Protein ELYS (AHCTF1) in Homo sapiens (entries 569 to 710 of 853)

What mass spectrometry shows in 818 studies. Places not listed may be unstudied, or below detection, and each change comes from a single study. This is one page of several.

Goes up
* human induced pluripotent stem cells 201B7 vs human dermal fibroblasts HDF1388 in culture | iPSC 201B7 vs parental dermal fibroblasts | 2.7× (n=3)
* human Ff-I01 iPSCs differentiated into hepatocyte-like cells in 2D culture | day 7 of differentiation vs day 0 iPSCs | 2.1× (n=3)
* human Ff-I01 iPSCs differentiated into hepatocyte-like cells in 2D culture | day 9 of differentiation vs day 0 iPSCs | 1.6× (n=3)
* human Ff-I01 iPSCs differentiated into hepatocyte-like cells in 2D culture | day 11 of differentiation vs day 0 iPSCs | 1.8× (n=3)
* human Ff-I01 iPSCs differentiated into hepatocyte-like cells in 2D culture | day 13 of differentiation vs day 0 iPSCs | 1.6× (n=3)
* human Ff-I01 iPSCs differentiated into hepatocyte-like cells in 2D culture | day 17 of differentiation vs day 0 iPSCs | 1.7× (n=2)
* liver tissue from patients with hepatocellular carcinoma | hepatocellular carcinoma tumor vs adjacent non-tumor tissue | 1.8× (n=124)
* formalin-fixed paraffin-embedded liver tissue from patients with hepatocellular carcinoma | lymphocyte-rich hepatocellular carcinoma vs adjacent normal tissue | 2.1× (n=13)
* human MDA-MB-435 cells | CPYPP (10 µM, 24 h) vs untreated | 1.7× (n=2)
* human SH-SY5Y neuroblastoma cells | retinoic acid in 10% FBS for 6 days vs undifferentiated | 1.6× (n=3)
* human U937 promonocytic cells | DON vs untreated | 1.3× (n=3)

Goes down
* human 1BR3-hTERT immortalized fibroblasts | 6 Gy irradiation (48 h) vs untreated, in PBRM1 knockout cells | 1.3× (n=2)
* human 22Rv1 prostate cancer cells | PeS-9 (4 µM, 48 h) vs DMSO vehicle | 1.8× (n=3)
* human cerebral organoids derived from stem cells | day 43 vs day 0 of differentiation | 1.4× (n=4)
* human cerebral organoids derived from stem cells | day 70 vs day 0 of differentiation | 1.7× (n=4)
* human cerebral organoids derived from stem cells | day 120 vs day 0 of differentiation | 1.7× (n=4)
* 10-week cortical organoids differentiated from human induced pluripotent stem cells vs human induced pluripotent stem cells (UCLiOO017-A-1 line) | cortical organoids (IDMA medium) vs undifferentiated iPSCs | 4.7× (n=3)
* 10-week cortical organoids differentiated from human induced pluripotent stem cells vs human induced pluripotent stem cells (UCLiOO017-A-1 line) | cortical organoids (BrainPhys medium) vs undifferentiated iPSCs | 7.6× (n=3)
* human DU145 prostate cancer cells | menadione vs untreated | 1.7× (n=4)
* human HAP1 cells | USP18 knockout vs wild type, both treated with IFN | 1.5× (n=3)
* lysosomes purified from human HEK293T cells | LYSET knockout vs wild type | 2.2× (n=3)
* human HL-60 acute myeloid leukemia cells | venetoclax-azacitidine resistant subline vs parental | 1.5× (n=4)
* human HT-1080 cells | PSTK knockout vs wild type, both treated with BSO | 1.5× (n=5)
* human hTERT RPE-1 retinal pigment epithelial cells | ionizing radiation-induced senescence vs proliferating cells | 2.6× (n=4)
* human Huh7.5 hepatoma cells transduced with lentivirus | Zika virus infection vs mock, in empty-vector control cells | 3.1× (n=4)
* human Huh7.5 hepatoma cells transduced with lentivirus | dengue virus 2 infection vs mock, in empty-vector control cells | 2.2× (n=5)
* proliferative early-passage human IMR90 lung fibroblasts | Inflachromene (5 days) vs untreated | 2.1× (n=3)
* proliferative early-passage human IMR90 lung fibroblasts | DMAG-17 (3 days) vs untreated | 1.7× (n=3)
* H9 human embryonic stem cells differentiating into induced neurons by NGN2 induction | day 1 vs day 0 of neuronal differentiation | 1.7× (n=2)
* H9 human embryonic stem cells differentiating into induced neurons by NGN2 induction | day 2 vs day 0 of neuronal differentiation | 2× (n=2)
* H9 human embryonic stem cells differentiating into induced neurons by NGN2 induction | day 4 vs day 0 of neuronal differentiation | 2.3× (n=2)
* H9 human embryonic stem cells differentiating into induced neurons by NGN2 induction | day 6 vs day 0 of neuronal differentiation | 2.5× (n=2); this study has 3 more such comparisons
* human iPSC-derived cells carrying doxycycline-inducible NGN2, cultured feeder-free | day 7 of neuronal induction vs undifferentiated iPSCs | 2× (n=3)
* human iPSC-derived cells carrying doxycycline-inducible NGN2, cultured feeder-free | day 14 of neuronal induction vs undifferentiated iPSCs | 2.1× (n=3)
* human iPSC-derived cardiomyocytes | day 60 vs day 5 of maturation, cTnC D65A mutant | 18× (n=3)
* human iPSC-derived endothelial cells vs human induced pluripotent stem cells | iPSC-derived endothelial cells (day 21) vs undifferentiated iPSCs | 2.5× (n=3)
* human KOLF2.1J iPSCs differentiated into neurons in culture | day 10 of neuronal differentiation vs undifferentiated iPSCs | 1.9× (n=5)
* human KOLF2.1J iPSCs differentiated into neurons in culture | day 14 of neuronal differentiation vs undifferentiated iPSCs | 2.3× (n=5)
* human KOLF2.1J iPSCs differentiated into neurons in culture | day 21 of neuronal differentiation vs undifferentiated iPSCs | 2.5× (n=5)
* human KOLF2.1J iPSCs differentiated into neurons in culture | day 28 of neuronal differentiation vs undifferentiated iPSCs | 3.3× (n=5)
* human LUHMES cells differentiated towards neurons in culture | day 15 of differentiation vs day 0, wild type | 1.7× (n=3)
* monocyte-derived myeloid cells from healthy human blood donors vs monocytes from healthy human blood donors | M1 macrophages vs monocytes | 2.2× (n=3)
* human MDA-MB-231 breast cancer cells | palbociclib (7 days) vs DMSO, in serum-containing medium | 1.7× (n=2)
* human MDA-MB-231 breast cancer cells | palbociclib (7 days) vs DMSO, serum-free medium for the last 24 h | 1.6× (n=3)
* human MHH-ES-1 Ewing sarcoma cells with doxycycline-inducible EWSR1-FLI1 shRNA | doxycycline-induced EWSR1-FLI1 knockdown vs untreated | 1.6× (n=3)
* primary human myotubes differentiated in culture from skeletal muscle myoblasts in serum-free medium | IGF1 supplementation vs none, day 5 of differentiation | 2.4× (n=4)
* primary human myotubes differentiated in culture from skeletal muscle myoblasts in serum-free medium | IGF1 supplementation vs none, day 7 of differentiation | 2.8× (n=4)
* primary human myotubes differentiated in culture from skeletal muscle myoblasts in serum-free medium | day 10 vs day 1 of differentiation, with IGF1 | 3.5× (n=4)
* human NCI-H510 small cell lung cancer cells with doxycycline-inducible ONECUT2 | ONECUT2 induction with doxycycline vs uninduced | 1.5× (n=4)
* human ReNcell neural stem cells differentiated into neurons | day 8 vs day 0 of neuronal induction, 2D culture | 1.9× (n=2)
* human ReNcell neural stem cells differentiated into neurons | day 18 vs day 0 of neuronal induction, 2D culture | 2.2× (n=2)
* human ReNcell neural stem cells differentiated into neurons | day 3 vs day 0 of neuronal induction, 3D culture | 1.6× (n=2)
* human ReNcell neural stem cells differentiated into neurons | day 8 vs day 0 of neuronal induction, 3D culture | 1.7× (n=2)
* human ReNcell neural stem cells differentiated into neurons | day 18 vs day 0 of neuronal induction, 3D culture | 1.8× (n=2)
* human RPE1 cells arrested in G1 with palbociclib | palbociclib 6 days vs 2 days | 1.3× (n=3)
* human SH-SY5Y neuroblastoma cells | differentiation for 10 days vs undifferentiated, wild type | 1.5× (n=3)
* human WERI-RB1 retinoblastoma cells | etoposide-resistant WERI-ETOR vs parental WERI-RB1 | 1.7× (n=5)
* human WI-38 fibroblast cells | aging vs control | 2.4×

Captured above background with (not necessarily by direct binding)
* anti-FLAG pull-downs from human BT-12 atypical teratoid rhabdoid tumor cells | 3xFLAG-AMBRA1 pull-down vs 3xFLAG alone, both with pevonedistat | 2.3× (n=5)
* anti-FLAG pull-downs from human CHLA-266 atypical teratoid rhabdoid tumor cells | 3xFLAG-AMBRA1 pull-down vs 3xFLAG alone, both with pevonedistat | 2.7× (n=5)
* anti-EZH2 pull-downs from human DIPG007 diffuse midline glioma cells vs anti-IgG control pull-downs from human DIPG007 diffuse midline glioma cells | EZH2 pull-down vs IgG control | 9.1× (n=3)
* streptavidin pull-downs of biotinylated proteins from human HAP1 cells | TurboID-PARP7 pull-down vs parental cells without TurboID | 5.5× (n=3)
* anti-FLAG pull-downs from human HCT116 colon cancer cells | FLAG-MAPK1 pull-down vs empty vector pull-down | 6.9× (n=6)
* anti-DDX5 immunoprecipitates from human HCT116 cells | DDX5 IP vs IgG IP, SINV-infected | quantified only in SINV DDX5 (n=3)
* streptavidin pull-downs from human HEK293 cells | EHMT2-BirA*Flag pull-down vs BirA*Flag alone | 5.5× (n=3)
* streptavidin pull-downs from human HEK293 cells | tLT330-BirA*Flag pull-down vs BirA*Flag alone | 3.1× (n=3)
* human HEK293T cells, nucleus proximity-labeling samples | BmTyr with Cu labeling vs untransfected | 19× (n=3)
* human 293T cells | organic solvent extraction followed by Ti4+-IMAC capture vs total cell lysate | 14× (n=3)
* streptavidin pull-downs from human HEK293T cells expressing TurboID, treated with biotin | TurboID-FOXQ1 pull-down vs TurboID alone | 4.2× (n=4)
* streptavidin pull-downs from human 293T cells expressing TurboID | TurboID-FOXD1 pull-down vs TurboID alone | 2.2× (n=3)
* streptavidin pull-downs of biotinylated proteins from live human HEK293T cells expressing APEX2 constructs | APEX2-lamin A fusion vs free APEX2 | 4.3× (n=4)
* streptavidin pull-downs of biotinylated proteins from human HMC-1.2 mast cell leukemia cells expressing IRE1α-TurboID vs streptavidin pull-downs of biotinylated proteins from human HMC-1.2 mast cell leukemia cells expressing V5-TurboID | IRE1α-TurboID vs V5-TurboID control, both with DMSO | quantified only in IRE1a DMSO (n=3)
* streptavidin pull-downs of biotinylated proteins from human HMC-1.2 mast cell leukemia cells expressing IRE1α-TurboID vs streptavidin pull-downs of biotinylated proteins from human HMC-1.2 mast cell leukemia cells expressing V5-TurboID | IRE1α-TurboID vs V5-TurboID control, both with tunicamycin | 4.5× (n=3)
* RNA-binding protein pull-downs from human Jurkat T cells co-incubated with EVs from RBE cells | EV RNA-tagged pull-down vs control, 3 h co-incubation | 8.6× (n=3)
* RNA-binding protein pull-downs from human Jurkat T cells co-incubated with EVs from RBE cells | EV RNA-tagged pull-down vs control, 5 h co-incubation | 6.6× (n=3)
* RIME pull-downs from human LNCaP prostate cancer cells | ARNTL pull-down vs IgG, cells in FBS | 45× (n=4)
* RIME pull-downs from human LNCaP prostate cancer cells | ARNTL pull-down vs IgG, cells treated with enzalutamide for 48 h | 43× (n=4)
* BAR pull-downs from human MCF7 cells | ERα BAR vs no-primary-antibody control | 5.7× (n=3)
* streptavidin pull-downs of biotinylated proteins from human MRC-5/hTERT lung fibroblasts expressing TurboID fusions | IRF9-TurboID vs TurboID-GFP, both with IFN-α2 for 20 min | 4.7× (n=3)
* streptavidin pull-downs of biotinylated proteins from human MRC-5/hTERT lung fibroblasts expressing TurboID fusions | IRF9-TurboID vs TurboID-GFP, both with IFN-α2 for 120 min | 6.5× (n=3)
* streptavidin pull-downs of biotinylated proteins from human MRC-5/hTERT lung fibroblasts expressing TurboID fusions | TYK2-TurboID vs TurboID-GFP-NES, both with IFN-α2 for 20 min | quantified only in TYK2 20 min (n=3)
* streptavidin pull-downs from human RCC4 clear cell renal carcinoma cells expressing TurboID fusions | HILPDA-TurboID pull-down vs NES-TurboID pull-down | 6.4× (n=2)
* streptavidin-enriched proteins from human SJSA-1 cells photo-crosslinked with clickable probes | probe 2 vs Navtemadlin alone without probe | quantified only in Probe 2 (n=4)
* streptavidin pull-downs from human U2OS cells expressing myc-BirA* constructs | myc-BirA*-TLE1 proximity labelling vs myc-BirA* alone | 2× (n=2)

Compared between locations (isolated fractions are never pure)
* Homo sapiens CD4+ T cells | nucleus vs cytosol, resting cells | 12× higher (n=3)
* Homo sapiens cultured cells | nucleus vs cytoplasm in mock-infected cells | 110× higher (n=4)
* Homo sapiens | fibroblasts vs iPSCs | 1.3× lower (n=3)
* Homo sapiens foreskin fibroblasts | nuclear vs cytoplasmic fraction, mock-infected | 16× higher (n=3)
* Homo sapiens | HCT116 vs HCT15 cells, both with BSA vehicle | 1.6× higher (n=6)
* Homo sapiens HEK293F cells | nuclear fraction vs cytoplasmic fraction | quantified only in nucleus input (n=4)
* Homo sapiens | HLE cells vs PH5CH hepatocytes | 1.8× lower (n=3)
* Homo sapiens | HUVECs vs iPSCs | 4.5× lower (n=3)
* Homo sapiens | liver sinusoidal endothelial cells vs hepatocytes | 3.9× higher (n=3)
* extracellular vesicles from human MDA-MB-231 breast cancer cells | MoVes vs small EVs | 2.9× lower (n=3)
* human neural stem cells | nucleus vs whole cell input | 8.8× higher (n=4)
* human neural stem cells | nucleus vs cytosol | 15× higher (n=4)

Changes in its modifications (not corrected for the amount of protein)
* S1087 phosphorylation (Q8WYP5): human PANC-1 pancreatic carcinoma cells | vvDD-IL2 vaccinia virus infection vs mock | 1.7× higher (n=4)
* S1142 phosphorylation (Q8WYP5): human Jurkat T cells | activation for 15 min vs unstimulated | 2× higher (n=3)
* S1142 phosphorylation (Q8WYP5): human Jurkat T cells | activation for 18 h vs unstimulated | 2× higher (n=3)
* S1142 phosphorylation (Q8WYP5): human OVCAR5 ovarian cancer cells | cisplatin for 24 h vs untreated, V5-CT45 cells | 2.9× lower (n=4)
* S1160 phosphorylation (Q8WYP5): human Jurkat T cells | activation for 6 h vs unstimulated | 1.9× higher (n=3)
* S1160 phosphorylation (Q8WYP5): mononuclear cells from acute myeloid leukemia patient blood, snap-frozen | overnight delay vs direct processing, both snap-frozen | 3.3× lower (n=2)
* S1160 phosphorylation (Q8WYP5): human OVCAR5 ovarian cancer cells | cisplatin for 24 h vs untreated, V5-CT45 cells | 5.3× higher (n=4)
* S1160 phosphorylation (Q8WYP5): human PC3 prostate cancer cells | 10 µM KBU2046 (4 h) vs vehicle | 2.2× lower (n=3)
* S1160 phosphorylation (Q8WYP5): human retinal pigment epithelial cells | USP7 inhibitor (2 h) vs untreated | 1.3× lower (n=3)
* S1160 phosphorylation (Q8WYP5): human retinal pigment epithelial cells | USP7 inhibitor (4 h) vs untreated | 1.6× lower (n=2)
* S1160 phosphorylation (Q8WYP5): human retinal pigment epithelial cells | okadaic acid vs untreated | 1.4× lower (n=3)
* S1160 phosphorylation (Q8WYP5): human RPE1 epithelial cells | DYRK1B-SFB overexpression (doxycycline, 36 h) vs DYRK1B control line | 1.8× lower (n=2)
* S1160 phosphorylation (Q8WYP5): human RPE-1 retinal pigment epithelial cells | DYRK1A(WT)-SFB overexpression vs parental | 2.5× lower (n=4)
* S1160 phosphorylation (Q8WYP5): human RPE-1 retinal pigment epithelial cells | kinase-dead DYRK1A(K188R)-SFB vs wild-type DYRK1A-SFB overexpression | 2.8× higher (n=4)
* S1160 phosphorylation (Q8WYP5): human SW837 colorectal cancer cells | MRTX1257 (72 h) vs DMSO | 1.4× lower (n=4)
* S1214 phosphorylation (Q8WYP5): human cardiac myocytes (HCM) in culture | 10% serum (10 min) vs untreated | 54× higher (n=4)
* S1214 phosphorylation (Q8WYP5): human DLD-1 cells | 10% serum (10 min) vs untreated | 410× higher (n=4)
* S1214 phosphorylation (Q8WYP5): human ML-1 cells | 10% serum (10 min) vs untreated | 2.9× higher (n=4)
* S1216 phosphorylation (Q8WYP5): human 59M ovarian cancer cells | CT45 siRNA vs control siRNA, carboplatin | 6.2× higher (n=4)
* S1218 phosphorylation (Q8WYP5): human 5637 bladder cancer cells | hypoxia and glucose deprivation vs normoxia and glucose-replete | 3.1× higher (n=3)
* S1218 phosphorylation (Q8WYP5): human retinal pigment epithelial cells | USP7 inhibitor (2 h) vs untreated | 1.4× lower (n=3)
* S1218 phosphorylation (Q8WYP5): human retinal pigment epithelial cells | USP7 inhibitor (4 h) vs untreated | 1.7× lower (n=2)
* S1218 phosphorylation (Q8WYP5): human retinal pigment epithelial cells | okadaic acid vs untreated | 1.5× lower (n=3)
* S1218 phosphorylation (Q8WYP5): human SU-DHL-4 cells | additional 10% serum (10 min) vs untreated | 6.8× lower (n=4)
* S1222 phosphorylation (Q8WYP5): human A549 cells | HBSS starvation (1 h) vs fed DMEM | 1.6× lower (n=6)
* S1222 phosphorylation (Q8WYP5): human NCI-H358 lung cancer cells | MRTX1257 (24 h) vs DMSO | 1.3× lower (n=4)
* S1222 phosphorylation (Q8WYP5): human Jurkat T cells | activation for 6 h vs unstimulated | 1.5× higher (n=3)
* S1222 phosphorylation (Q8WYP5): human retinal pigment epithelial cells | USP7 inhibitor (2 h) vs untreated | 1.5× lower (n=3)
* S1222 phosphorylation (Q8WYP5): human retinal pigment epithelial cells | USP7 inhibitor (4 h) vs untreated | 1.8× lower (n=2)
* S1222 phosphorylation (Q8WYP5): human retinal pigment epithelial cells | okadaic acid vs untreated | 1.5× lower (n=3)
* S1222 phosphorylation (Q8WYP5): human RPE1 epithelial cells | DYRK1B-SFB overexpression (doxycycline, 36 h) vs DYRK1B control line | 1.7× lower (n=2)
* S1222 phosphorylation (Q8WYP5): human SW-480 colorectal adenocarcinoma cells | LB-100 (4 µM, 12 h) vs untreated | 1.7× lower (n=4)
* S1222 phosphorylation (Q8WYP5): human U251 glioblastoma cells | 10 µM ALGERNON (72 h) vs untreated | 2.2× lower (n=4)
* S1232 phosphorylation (Q8WYP5): human 5637 bladder cancer cells | hypoxia and glucose deprivation vs normoxia and glucose-replete | 2.7× higher (n=3)
* S1232 phosphorylation (Q8WYP5): human BL-2 Burkitt lymphoma cells | 30 min anti-IgM stimulation vs unstimulated, both with DMSO solvent | 1.5× higher (n=2)
* S1232 phosphorylation (Q8WYP5): human BT-474 cells | 10% serum (10 min) vs untreated | 3.2× higher (n=4)
* S1232 phosphorylation (Q8WYP5): human cardiac myocytes (HCM) in culture | 10% serum (10 min) vs untreated | 4.6× higher (n=4)
* S1232 phosphorylation (Q8WYP5): human NCI-H358 lung cancer cells | MRTX1257 (24 h) vs DMSO | 1.9× lower (n=4)
* S1232 phosphorylation (Q8WYP5): human HaCaT cells | 10% serum (10 min) vs untreated | 4.6× higher (n=4)
* S1232 phosphorylation (Q8WYP5): human HCT116 cells | Salmonella infection for 2 h vs 30 min | 1.6× lower (n=3)
* S1232 phosphorylation (Q8WYP5): human HepG2 cells | 10% serum (10 min) vs untreated | 1.8× higher (n=4)
* S1232 phosphorylation (Q8WYP5): human Jurkat T cells | activation for 6 h vs unstimulated | 2.5× lower (n=3)
* S1232 phosphorylation (Q8WYP5): human Jurkat T cells | activation for 18 h vs unstimulated | 1.7× lower (n=3)
* S1232 phosphorylation (Q8WYP5): human MCF-7 breast cancer cells | FGF4 (1 h) vs untreated | 7.4× higher (n=3)
* S1232 phosphorylation (Q8WYP5): human MCF7 breast cancer cells | EGF 5 nM (10 min) vs unstimulated in parental cells | 5× higher (n=3)
* S1232 phosphorylation (Q8WYP5): human MCF7 breast cancer cells | EGF 5 nM (10 min) vs unstimulated in LTED cells | 5.1× higher (n=3)